== CerP 18:1;O2/16:0 ==

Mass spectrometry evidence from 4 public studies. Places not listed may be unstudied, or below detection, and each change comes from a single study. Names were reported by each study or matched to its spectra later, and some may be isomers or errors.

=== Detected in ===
- blood plasma (Homo sapiens) — 2 studies
- blood plasma (Mus musculus) — 1 study

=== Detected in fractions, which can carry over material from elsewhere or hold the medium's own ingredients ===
- kidney cortex, mitochondria (Rattus norvegicus) — 1 study